== MSRB1 (Peptide methionine sulfoxide reductase B1, chloroplastic) in Arabidopsis thaliana ==

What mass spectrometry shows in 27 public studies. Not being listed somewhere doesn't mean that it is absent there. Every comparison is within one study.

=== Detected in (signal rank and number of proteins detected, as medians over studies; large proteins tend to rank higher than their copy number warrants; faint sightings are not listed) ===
leaf; rank 1200 of 3000 (5 studies, 980 to 2600)
whole plant; rank 2200 of 7700 (2 studies, 1300 to 3100)
shoot; rank 1700 of 4400 (3 studies, 1400 to 4000)
seedling (Arabidopsis thaliana with Actinacidiphila cocklensis); rank 1600 of 2400 (1 study)
seedling (Arabidopsis thaliana with Actinacidiphila bryophytorum); rank 1600 of 2400 (1 study)
seedling; rank 2300 of 4800 (10 studies, middle half 2000 to 3100)
leaf epidermis (Arabidopsis thaliana with Fusarium graminearum); rank 2500 of 3600 (1 study)
cell suspension culture; rank 3300 of 4800 (1 study)
seed; rank 5000 of 7800 (1 study)

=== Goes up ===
leaves of hydroponically grown Arabidopsis thaliana plants carrying dexamethasone-inducible Agrobacterium ipt (DEX:IPT) | cold (5 °C, 7 days) at low light vs 20 °C at standard light, both with dexamethasone | 2.2×
leaves of 5-week-old Arabidopsis thaliana Col-0 plants | deg1 mutant vs wild type, normal light | quantified only in deg1 baseline (n=4)
whole seedlings of Arabidopsis thaliana Col-0 grown 3 days in the dark | 24 h white light vs 0 h (etiolated) | 2.6× (n=3)
whole seedlings of Arabidopsis thaliana Col-0 grown 3 days in the dark | 48 h white light vs 0 h (etiolated) | 3.4× (n=3)
whole seedlings of Arabidopsis thaliana Col-0 grown 3 days in the dark | 72 h white light vs 0 h (etiolated) | 3.8× (n=3)
whole seedlings of Arabidopsis thaliana Col-0 grown 3 days in the dark | 96 h white light vs 0 h (etiolated) | 3× (n=3)
Arabidopsis thaliana cell suspension cultures | light-grown vs dark-grown | 2.7× (n=4)

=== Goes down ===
leaves of hydroponically grown Arabidopsis thaliana plants carrying dexamethasone-inducible HvCKX2 (DEX:CKX) | cold (5 °C, 7 days) in the dark vs 20 °C at standard light, both with dexamethasone | 2.2×
leaves of 28-day-old Arabidopsis thaliana plants | pNHP2 line vs wild type | 1.6× (n=3)
seedlings of Arabidopsis thaliana Col-0 | 150 mM NaCl for 2 days vs untreated, in Col-0 | 1.5× (n=3)
Arabidopsis thaliana Col-0 plants | nitrogen starvation vs control with nitrogen | 3.6× (n=4)
Arabidopsis thaliana plants | carbon starvation vs control with carbon, in atg5 knockout | 1.7× (n=4)
Arabidopsis thaliana plants | nitrogen starvation vs control with nitrogen, in atg5 knockout | 5.9× (n=4)
Arabidopsis thaliana plants | carbon starvation vs control with carbon, in atg7 knockout | 1.9× (n=4); this study has 2 more such comparisons